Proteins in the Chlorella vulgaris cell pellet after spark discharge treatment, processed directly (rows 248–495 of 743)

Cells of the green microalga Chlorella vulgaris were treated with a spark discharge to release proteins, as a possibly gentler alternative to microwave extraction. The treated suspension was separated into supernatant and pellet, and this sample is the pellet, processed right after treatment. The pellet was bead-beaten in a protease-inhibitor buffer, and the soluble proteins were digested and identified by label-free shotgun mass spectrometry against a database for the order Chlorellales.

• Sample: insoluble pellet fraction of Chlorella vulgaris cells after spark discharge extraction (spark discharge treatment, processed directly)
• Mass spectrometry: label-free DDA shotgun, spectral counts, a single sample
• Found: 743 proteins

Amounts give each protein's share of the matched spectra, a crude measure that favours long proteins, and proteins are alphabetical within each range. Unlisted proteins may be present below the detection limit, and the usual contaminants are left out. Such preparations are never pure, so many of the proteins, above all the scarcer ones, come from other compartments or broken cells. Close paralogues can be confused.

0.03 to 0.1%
ATP synthase subunit b, chloroplastic (atpF) [P56296]; Cold-regulated protein 2 (Ccor2) [G0YUY9]; Magnesium-chelatase subunit ChlI (chlI) [P56304]; ATP-dependent Clp protease proteolytic subunit (clpP) [P56317]; LysM domain-containing protein (D9Q98_000016) [A0A9D4TXG7]; Ribosomal protein eL8/eL30/eS12/Gadd45 domain-containing protein (D9Q98_000142) [A0A9D4Z0V4]; Uncharacterized protein (D9Q98_000173) [A0A9D4Z1D9]; WW domain-containing protein (D9Q98_000225) [A0A9D4TXT4]; Glutamate decarboxylase (D9Q98_000232) [A0A9D4Z1F6]; Photosystem II 10 kDa polypeptide, chloroplastic (D9Q98_000259) [A0A9D4Z1N8]; Ubiquitin-fold modifier 1 (D9Q98_000309) [A0A9D4TXY9]; STI1/HOP DP domain-containing protein (D9Q98_000335) [A0A9D4Z1J1]; Phosphofructokinase domain-containing protein (D9Q98_000362) [A0A9D4Z1S3]; 60S ribosomal protein L21 (D9Q98_000418) [A0A9D4TY56].
Eukaryotic translation initiation factor 3 subunit G (D9Q98_000426) [A0A9D4TYA9]; Chlorophyll a-b binding protein, chloroplastic (D9Q98_000471) [A0A9D4TYA8]; Uncharacterized protein (D9Q98_000482) [A0A9D4Z1L5]; Uncharacterized protein (D9Q98_000546) [A0A9D4TZA8]; Prefoldin subunit 2 (D9Q98_000623) [A0A9D4TYG7]; Small ribosomal subunit protein uS10 domain-containing protein (D9Q98_000673) [A0A9D4Z2G3]; SOUL heme-binding protein (D9Q98_000698) [A0A9D4Z261]; Reticulon-like protein (D9Q98_000709) [A0A9D4TYJ8]; Small ribosomal subunit protein uS9c (D9Q98_000741) [A0A9D4Z279]; Uncharacterized protein (D9Q98_000921) [A0A9D4TZ75]; Uncharacterized protein (D9Q98_000929) [A0A9D4TYY5]; DUF1421 domain-containing protein (D9Q98_000936) [A0A9D4TZ79]; protein disulfide-isomerase (D9Q98_000943) [A0A9D4TZ60]; Uncharacterized protein (D9Q98_000947) [A0A9D4Z244].
Phosphoserine aminotransferase (D9Q98_001024) [A0A9D4U0K5]; FAD-binding FR-type domain-containing protein (D9Q98_001120) [A0A9D4Z2A8]; 6-phosphogluconate dehydrogenase, decarboxylating (D9Q98_001144) [A0A9D4TZ99]; STI1 domain-containing protein (D9Q98_001156) [A0A9D4TZP3]; Uncharacterized protein (D9Q98_001183) [A0A9D4U045]; 40S ribosomal protein S9 (D9Q98_001251) [A0A9D4Z2H0]; Glutaredoxin domain-containing protein (D9Q98_001263) [A0A9D4TZK3]; sn-1-specific diacylglycerol lipase (D9Q98_001272) [A0A9D4U0B8]; RRM domain-containing protein (D9Q98_001302) [A0A9D4TZV7]; Rhodanese domain-containing protein (D9Q98_001327) [A0A9D4TZV5]; Succinate--CoA ligase (D9Q98_001427) [A0A9D4Z2N7]; Arf-GAP domain-containing protein (D9Q98_001433) [A0A9D4U1V5]; Pectin acetylesterase (D9Q98_001499) [A0A9D4Z2R9]; superoxide dismutase (D9Q98_001552) [A0A9D4TV03].
Uncharacterized protein (D9Q98_001606) [A0A9D4YZY4]; Nucleoside diphosphate kinase (D9Q98_001611) [A0A9D4TV38]; Malate dehydrogenase (D9Q98_001635) [A0A9D4YZW6]; Tubulin-specific chaperone A (D9Q98_001726) [A0A9D4TV44]; TPM domain-containing protein (D9Q98_001747) [A0A9D4YZN1]; Small VCP/p97-interacting protein (D9Q98_001786) [A0A9D4TV79]; Dehydrogenase/reductase SDR family member 4 (D9Q98_001793) [A0A9D4Z022]; Glutamate dehydrogenase (D9Q98_001794) [A0A9D4Z048]; Arginine biosynthesis bifunctional protein ArgJ, chloroplastic (D9Q98_001810) [A0A9D4Z0M1]; C2 domain-containing protein (D9Q98_001813) [A0A9D4TVM8]; UBC core domain-containing protein (D9Q98_001829) [A0A9D4TVH9]; Uncharacterized protein (D9Q98_001838) [A0A9D4Z035]; Mitochondrial-processing peptidase subunit alpha (D9Q98_002019) [A0A9D4Z0C1]; PH domain-containing protein (D9Q98_002020) [A0A9D4Z0U6].
Thylakoid lumenal protein (D9Q98_002024) [A0A9D4TVW6]; Core Histone H2A/H2B/H3 domain-containing protein (D9Q98_002087) [A0A9D4TVJ7]; Glycine cleavage system H protein (D9Q98_002090) [A0A9D4Z0K7]; Uncharacterized protein (D9Q98_002204) [A0A9D4TX62]; acetyl-CoA C-acyltransferase (D9Q98_002206) [A0A9D4TVT6]; Actin (D9Q98_002285) [A0A9D4Z0K9]; Ubiquitin receptor RAD23 (D9Q98_002344) [A0A9D4Z0N1]; Uncharacterized protein (D9Q98_002407) [A0A9D4TWF2]; Uncharacterized protein (D9Q98_002430) [A0A9D4TWH7]; Uncharacterized protein (D9Q98_002453) [A0A9D4TTK7]; Multifunctional fusion protein (D9Q98_002537) [A0A9D4TUU9]; Dihydrolipoyl dehydrogenase (D9Q98_002561) [A0A9D4YZU2]; Uncharacterized protein (D9Q98_002580) [A0A9D4TTT1]; NADH dehydrogenase [ubiquinone] iron-sulfur protein 4, mitochondrial (D9Q98_002728) [A0A9D4YZK4].
Uncharacterized protein (D9Q98_002812) [A0A9D4YZ72]; 60S ribosomal protein L6 (D9Q98_002847) [A0A9D4TUH9]; Isopropylmalate dehydrogenase-like domain-containing protein (D9Q98_002872) [A0A9D4Z057]; Alanine--tRNA ligase (D9Q98_002898) [A0A9D4YZP9]; Uncharacterized protein (D9Q98_002929) [A0A9D4Z075]; Uncharacterized protein (D9Q98_002943) [A0A9D4YZR0]; inorganic diphosphatase (D9Q98_002964) [A0A9D4TVP2]; Glutaredoxin domain-containing protein (D9Q98_003174) [A0A9D4TS40]; Ubiquilin (D9Q98_003187) [A0A9D4YZ68]; HP domain-containing protein (D9Q98_003221) [A0A9D4TTJ5]; Aminotransferase class I/classII large domain-containing protein (D9Q98_003362) [A0A9D4TSH0]; Uncharacterized protein (D9Q98_003391) [A0A9D4YZD9]; CP12 domain-containing protein (D9Q98_003422) [A0A9D4TT36]; L-ascorbate peroxidase (D9Q98_003440) [A0A9D4TSW5].
Prohibitin (D9Q98_003494) [A0A9D4YZH2]; Uncharacterized protein (D9Q98_003557) [A0A9D4TU83]; Isocitrate dehydrogenase (D9Q98_003593) [A0A9D4YYY1]; Uncharacterized protein (D9Q98_003713) [A0A9D4TT65]; nucleoside-diphosphate kinase (D9Q98_003728) [A0A9D4TT98]; Uncharacterized protein (D9Q98_003764) [A0A9D4TTC4]; RRM domain-containing protein (D9Q98_003778) [A0A9D4TQJ1]; Clathrin heavy chain (D9Q98_003827) [A0A9D4YYG0]; Mce/MlaD domain-containing protein (D9Q98_003884) [A0A9D4YXV5]; Polyadenylate-binding protein (D9Q98_003894) [A0A9D4TQT7]; Photosystem II stability/assembly factor (D9Q98_003934) [A0A9D4TS86]; Uncharacterized protein (D9Q98_003970) [A0A9D4YY41]; Uncharacterized protein (D9Q98_004006) [A0A9D4TQY8]; BAR domain-containing protein (D9Q98_004132) [A0A9D4TRA4].
Thioredoxin domain-containing protein (D9Q98_004275) [A0A9D4TRP4]; Thioredoxin domain-containing protein (D9Q98_004322) [A0A9D4TPK4]; Uncharacterized protein (D9Q98_004340) [A0A9D4TPT2]; Thioredoxin domain-containing protein (D9Q98_004341) [A0A9D4YXF0]; acetyl-CoA carboxytransferase (D9Q98_004387) [A0A9D4YXV7]; Uncharacterized protein (D9Q98_004452) [A0A9D4TQ07]; HMG box domain-containing protein (D9Q98_004466) [A0A9D4TPP9]; Uncharacterized protein (D9Q98_004506) [A0A9D4TR31]; ADP/ATP translocase (D9Q98_004544) [A0A9D4YXJ0]; Small ribosomal subunit protein eS1 (D9Q98_004593) [A0A9D4TR91]; Proteasome subunit alpha type (D9Q98_004606) [A0A9D4TQ86]; Uncharacterized protein (D9Q98_004674) [A0A9D4YXR0]; Sm domain-containing protein (D9Q98_004711) [A0A9D4TRI0]; HVA22-like protein (D9Q98_004730) [A0A9D4TQH2].
ATP synthase subunit epsilon, mitochondrial (D9Q98_004778) [A0A9D4TQD6]; Protein kinase domain-containing protein (D9Q98_004903) [A0A9D4TNB6]; NADH dehydrogenase [ubiquinone] 1 beta subcomplex subunit 7 (D9Q98_005028) [A0A9D4TNB3]; Adenosylhomocysteinase (D9Q98_005036) [A0A9D4TNH0]; Uncharacterized protein (D9Q98_005070) [A0A9D4TNL1]; RRM domain-containing protein (D9Q98_005091) [A0A9D4YWL2]; Eukaryotic translation initiation factor 2 subunit beta (D9Q98_005208) [A0A9D4YWN9]; Photosystem I reaction center subunit XI, chloroplastic (D9Q98_005227) [A0A9D4YXF8]; RmlD-like substrate binding domain-containing protein (D9Q98_005340) [A0A9D4TLT2]; D-3-phosphoglycerate dehydrogenase (D9Q98_005375) [A0A9D4YW19]; isocitrate lyase (D9Q98_005380) [A0A9D4TLZ2]; RNA helicase (D9Q98_005469) [A0A9D4TM52]; GBF-interacting protein 1 N-terminal domain-containing protein (D9Q98_005548) [A0A9D4YW17]; ATP synthase F1 complex delta/epsilon subunit N-terminal domain-containing protein (D9Q98_005613) [A0A9D4TN12].
Uncharacterized protein (D9Q98_005660) [A0A9D4TMD6]; Uncharacterized protein (D9Q98_005675) [A0A9D4TMB2]; phosphoenolpyruvate carboxykinase (ATP) (D9Q98_005714) [A0A9D4TML4]; Large ribosomal subunit protein eL14 domain-containing protein (D9Q98_005736) [A0A9D4YW79]; glutamate synthase (NADH) (D9Q98_005784) [A0A9D4YWG1]; Aminotransferase class I/classII large domain-containing protein (D9Q98_005785) [A0A9D4YWR5]; 4-hydroxy-4-methyl-2-oxoglutarate aldolase (D9Q98_005788) [A0A9D4TMR5]; malate dehydrogenase (NADP(+)) (D9Q98_005791) [A0A9D4TMM8]; Ycf3-interacting protein 1, chloroplastic (D9Q98_005794) [A0A9D4TMJ5]; FAS1 domain-containing protein (D9Q98_005864) [A0A9D4TXN0]; Translocon-associated protein subunit beta (D9Q98_005892) [A0A9D4TX18]; CBM20 domain-containing protein (D9Q98_005918) [A0A9D4Z0V3]; Chlorophyll a-b binding protein, chloroplastic (D9Q98_005969) [A0A9D4TWQ0]; C-factor (D9Q98_005997) [A0A9D4TWZ8].
Glutamine synthetase (D9Q98_006141) [A0A9D4Z125]; Cell division cycle protein 48 (D9Q98_006142) [A0A9D4Z1L1]; Biotin carboxylase (D9Q98_006158) [A0A9D4TX37]; Uncharacterized protein (D9Q98_006166) [A0A9D4Z0M0]; Uncharacterized protein (D9Q98_006178) [A0A9D4TX56]; Uncharacterized protein (D9Q98_006194) [A0A9D4Z1B3]; Uncharacterized protein (D9Q98_006260) [A0A9D4TXT5]; Galactose oxidase (D9Q98_006265) [A0A9D4TX69]; Eukaryotic translation initiation factor 4B (D9Q98_006271) [A0A9D4Z167]; Uncharacterized protein (D9Q98_006360) [A0A9D4TK94]; Gamma carbonic anhydrase (D9Q98_006477) [A0A9D4TK96]; Uncharacterized protein (D9Q98_006490) [A0A9D4TKP3]; Ribulose-phosphate 3-epimerase (D9Q98_006497) [A0A9D4YVA8]; Uncharacterized protein (D9Q98_006520) [A0A9D4TKQ6].
Uncharacterized protein (D9Q98_006593) [A0A9D4TKQ9]; 40S ribosomal protein S18 (D9Q98_006599) [A0A9D4YVE2]; Uncharacterized protein (D9Q98_006653) [A0A9D4TKJ5]; Uncharacterized protein (D9Q98_006834) [A0A9D4YUJ6]; Histidine kinase/HSP90-like ATPase domain-containing protein (D9Q98_006925) [A0A9D4YUR1]; Acetohydroxy-acid reductoisomerase (D9Q98_007282) [A0A9D4YVF6]; NTF2 domain-containing protein (D9Q98_007397) [A0A9D4TLE4]; Plastid lipid-associated protein/fibrillin conserved domain-containing protein (D9Q98_007444) [A0A9D4YVL5]; SOUL heme-binding protein (D9Q98_007456) [A0A9D4TL97]; Uncharacterized protein (D9Q98_007492) [A0A9D4YVU3]; EF-hand domain-containing protein (D9Q98_007493) [A0A9D4YVX7]; 60S ribosomal protein L31 (D9Q98_007627) [A0A9D4TMF0]; Gamma carbonic anhydrase (D9Q98_007720) [A0A9D4YTN0]; K Homology domain-containing protein (D9Q98_007915) [A0A9D4THU8].
Small ribosomal subunit protein uS2 (D9Q98_007946) [A0A9D4THW4]; Rhodanese domain-containing protein (D9Q98_007962) [A0A9D4THV5]; Uncharacterized protein (D9Q98_007967) [A0A9D4YTW5]; Uncharacterized protein (D9Q98_008034) [A0A9D4THZ1]; Large ribosomal subunit protein uL23c (D9Q98_008069) [A0A9D4TI15]; Uncharacterized protein (D9Q98_008085) [A0A9D4TG27]; FAS1 domain-containing protein (D9Q98_008149) [A0A9D4TG59]; Chlorophyll a-b binding protein, chloroplastic (D9Q98_008185) [A0A9D4TG50]; Peptidyl-prolyl cis-trans isomerase (D9Q98_008189) [A0A9D4TGA7]; DUF7880 domain-containing protein (D9Q98_008206) [A0A9D4TGA0]; Ribosomal eL28/Mak16 domain-containing protein (D9Q98_008217) [A0A9D4TG96]; Uncharacterized protein (D9Q98_008282) [A0A9D4YT33]; DNA sliding clamp PCNA (D9Q98_008292) [A0A9D4TGG8]; CBS domain-containing protein (D9Q98_008315) [A0A9D4TGB3].
FHA domain-containing protein (D9Q98_008326) [A0A9D4YTA8]; 40S ribosomal protein S14 (D9Q98_008351) [A0A9D4TGK6]; Chlorophyll a-b binding protein, chloroplastic (D9Q98_008434) [A0A9D4TGQ1]; Uncharacterized protein (D9Q98_008584) [A0A9D4TIC8]; Uncharacterized protein (D9Q98_008588) [A0A9D4YUD3]; Ferritin (D9Q98_008599) [A0A9D4YTW1]; Small ribosomal subunit protein uS5c (D9Q98_008602) [A0A9D4YU90]; RRM domain-containing protein (D9Q98_008622) [A0A9D4TIB0]; PsbP C-terminal domain-containing protein (D9Q98_008667) [A0A9D4TIF3]; V-type proton ATPase subunit F (D9Q98_008763) [A0A9D4YUJ4]; Plastid acyl-ACP desaturase (D9Q98_008797) [A0A9D4TIP6]; Uncharacterized protein (D9Q98_008836) [A0A9D4TIQ2]; RNA polymerase Rpb4/RPC9 core domain-containing protein (D9Q98_008858) [A0A9D4TIW9]; Limiting CO2-inducible protein B/C beta carbonyic anhydrase domain-containing protein (D9Q98_008916) [A0A9D4TGV7].
Hyaluronan/mRNA-binding protein domain-containing protein (D9Q98_008941) [A0A9D4YTN6]; L-dopachrome isomerase (D9Q98_008948) [A0A9D4TH04]; Uncharacterized protein (D9Q98_008951) [A0A9D4YT69]; phosphoglycerate mutase (2,3-diphosphoglycerate-independent) (D9Q98_008974) [A0A9D4TGZ8]; Rhodanese domain-containing protein (D9Q98_008993) [A0A9D4TH21]; Triosephosphate isomerase (D9Q98_009017) [A0A9D4TH01]; PsbP C-terminal domain-containing protein (D9Q98_009025) [A0A9D4YTH4]; Uncharacterized protein (D9Q98_009151) [A0A9D4YX50]; Malate dehydrogenase (D9Q98_009161) [A0A9D4TPA7]; Uncharacterized protein (D9Q98_009174) [A0A9D4TNZ0]; SAP domain-containing protein (D9Q98_009197) [A0A9D4TNZ7]; Ferredoxin--nitrite reductase, chloroplastic (D9Q98_009256) [A0A9D4TP38]; Uncharacterized protein (D9Q98_009279) [A0A9D4YWY6]; RNA helicase (D9Q98_009417) [A0A9D4TF69].
Mitochondrial glycoprotein (D9Q98_009419) [A0A9D4TF61]; ATP synthase subunit gamma, mitochondrial (D9Q98_009548) [A0A9D4YSG8]; Stage V sporulation protein S (D9Q98_009583) [A0A9D4TFE0]; Uncharacterized protein (D9Q98_009634) [A0A9D4TES0]; Uncharacterized protein (D9Q98_009649) [A0A9D4TES5]; Ribosomal protein/NADH dehydrogenase domain-containing protein (D9Q98_009667) [A0A9D4YSB5]; Uncharacterized protein (D9Q98_009707) [A0A9D4TEX1]; Uncharacterized protein (D9Q98_009811) [A0A9D4TF45]; ATP-dependent Clp protease proteolytic subunit (D9Q98_009825) [A0A9D4TF41]; Uncharacterized protein (D9Q98_009833) [A0A9D4TFL6]; Caltractin (D9Q98_009852) [A0A9D4YSK3]; ABC transporter domain-containing protein (D9Q98_009866) [A0A9D4YSR8]; H15 domain-containing protein (D9Q98_009893) [A0A9D4TFN4]; STI1 domain-containing protein (D9Q98_009897) [A0A9D4YSQ9].
40S ribosomal protein S7 (D9Q98_009931) [A0A9D4TFR3]; NodB homology domain-containing protein (D9Q98_009940) [A0A9D4YSN3]; Cystatin domain-containing protein (D9Q98_009948) [A0A9D4TFQ7]; DEK-C domain-containing protein (D9Q98_010003) [A0A9D4YT62]; inorganic diphosphatase (D9Q98_010018) [A0A9D4TFU7]; DNA/RNA-binding protein Alba-like domain-containing protein (D9Q98_010040) [A0A9D4TMK7]; Ammonium transporter (D9Q98_010081) [A0A9D4TMR0]; Ysc84 actin-binding domain-containing protein (D9Q98_010140) [A0A9D4TN41]; Uncharacterized protein (D9Q98_010162) [A0A9D4YWY1]; PARP-type domain-containing protein (D9Q98_010164) [A0A9D4TMZ4]; CBS domain-containing protein (D9Q98_010188) [A0A9D4YWD0]; 26S proteasome non-ATPase regulatory subunit 4 homolog (D9Q98_010467) [A0A9D4TSB9]; argininosuccinate lyase (D9Q98_010468) [A0A9D4TS90]; Rubredoxin-like domain-containing protein (D9Q98_010545) [A0A9D4YXN8].
Large ribosomal subunit protein uL4 C-terminal domain-containing protein (D9Q98_010585) [A0A9D4TQP9]; Uncharacterized protein (D9Q98_010718) [A0A9D4YS98]; Glucose-6-phosphate 1-dehydrogenase (g6pdh) [Q8LNZ7]; Cytochrome b6 (petB) [P56321]; Photosystem I P700 chlorophyll a apoprotein A1 (psaA) [P56341]; Photosystem I P700 chlorophyll a apoprotein A2 (psaB) [P56342]; Photosystem I iron-sulfur center (psaC) [P56301]; Cytochrome b559 subunit alpha (psbE) [P56309]; Photosystem II reaction center protein L (psbL) [P56339]; Thiamine thiazole synthase, chloroplastic (THI1) [A9XHY7].